# HexCer with a 22:0 acyl chain

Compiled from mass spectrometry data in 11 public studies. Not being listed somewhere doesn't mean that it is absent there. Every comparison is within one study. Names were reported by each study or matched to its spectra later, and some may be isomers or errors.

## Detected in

blood plasma (Homo sapiens); 3 studies
blood serum (Homo sapiens); 1 study
umbilical cord blood plasma (Homo sapiens); 1 study
MCF-7 cells (Homo sapiens); 1 study
T-47D cells (Homo sapiens); 1 study
A549 cells (Homo sapiens); 1 study
epididymal adipose tissue (Mus musculus); 1 study
cerebral cortex (Mus musculus); 1 study
liver (Mus musculus); 1 study
skeletal muscle (Mus musculus); 1 study
bone marrow-derived macrophages (Mus musculus); 1 study
entorhinal cortex (Mus musculus); 1 study
primary visual cortex (Mus musculus); 1 study

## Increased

bone marrow-derived macrophages from male C57BL/6J mice; TLR2 ligand (48 h) vs untreated: 2.2x (n=4)
bone marrow-derived macrophages from male C57BL/6J mice; TLR3 ligand (48 h) vs untreated: 1.6x (n=4)
bone marrow-derived macrophages from male C57BL/6J mice; TLR7 ligand (48 h) vs untreated: 2.3x (n=4)
bone marrow-derived macrophages from male C57BL/6J mice; TLR9 ligand (48 h) vs untreated: 3.7x (n=4); this study has 2 more such comparisons
bone marrow-derived macrophages differentiated in culture from C57BL/6J mice; TLR3 ligand (24 h) vs untreated: 1.6x (n=4)
bone marrow-derived macrophages differentiated in culture from C57BL/6J mice; TLR7 ligand (24 h) vs untreated: 1.8x (n=4)
bone marrow-derived macrophages differentiated in culture from C57BL/6J mice; TLR9 ligand (24 h) vs untreated: 1.7x (n=4)
bone marrow-derived macrophages differentiated in culture from C57BL/6J mice; TLR2 ligand (48 h) vs untreated: 2.6x (n=4); this study has 2 more such comparisons
bone marrow-derived macrophages from C57BL/6J mice; TLR2 ligand (48 h) vs untreated, wild type: 3x (n=4)
bone marrow-derived macrophages from C57BL/6J mice; TLR3 ligand (48 h) vs untreated, wild type: 1.7x (n=3)
bone marrow-derived macrophages from C57BL/6J mice; TLR4 ligand (48 h) vs untreated, wild type: 1.9x (n=4)
bone marrow-derived macrophages from C57BL/6J mice; TLR2 ligand (48 h) vs untreated, TRIF knockout: 2.4x (n=4); this study has 2 more such comparisons
bone marrow-derived macrophages from C57BL/6J mice; TLR2 ligand (48 h) vs untreated: 2.7x (n=4)
bone marrow-derived macrophages from C57BL/6J mice; TLR7 ligand (48 h) vs untreated: 2.1x (n=4)
bone marrow-derived macrophages from C57BL/6J mice; TLR9 ligand (48 h) vs untreated: 2.4x (n=4)
bone marrow-derived macrophages from C57BL/6J mice; TLR4 ligand (48 h) vs untreated, in MyD88 knockout: 2.6x (n=4)
bone marrow-derived macrophages from C57BL/6J mice, wild-type; interferon-beta vs untreated: 2.3x (n=4)
bone marrow-derived macrophages from C57BL/6J mice, wild-type; interferon-gamma vs untreated: 1.7x (n=4)
bone marrow-derived macrophages from C57BL/6J mice, wild-type; TLR3 ligand vs untreated: 1.6x (n=4)
bone marrow-derived macrophages from C57BL/6J mice, wild-type; TLR4 ligand vs untreated: 2.5x (n=4); this study has 2 more such comparisons
femoral muscle of male C57BL/6J mice; aged (112 weeks) vs young (8 weeks): 2.3x (n=5)
human T-47D breast cancer cells; giredestrant plus palbociclib (7 days) vs DMSO: 1.9x (n=4)

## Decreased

bone marrow-derived macrophages from C57BL/6J mice, IFNAR knockout; TLR4 ligand plus interferon-gamma vs untreated, in IFNAR knockout cells: 1.7x (n=4)